Title: MGE1 (GrpE protein homolog), Chlamydomonas reinhardtii

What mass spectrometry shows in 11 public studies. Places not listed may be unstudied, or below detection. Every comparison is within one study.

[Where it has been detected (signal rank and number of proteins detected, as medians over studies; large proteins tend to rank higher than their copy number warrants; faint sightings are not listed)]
- cultured cells [#720 of 1900 (10 studies, middle half 640 to 900)]

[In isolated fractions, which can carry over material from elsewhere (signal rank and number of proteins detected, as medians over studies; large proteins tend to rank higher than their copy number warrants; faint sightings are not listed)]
- cultured cells, mitochondria [#97 of 600 (1 study)]
- cultured cells, thylakoid membranes [#290 of 1300 (1 study)]

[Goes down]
- 0.2 M NaCl for 18 h vs time-matched control without added NaCl [cultures of Chlamydomonas reinhardtii low-starch strain CC-4325 sta1-1 grown in TAP medium]: 1.3-fold (n=2)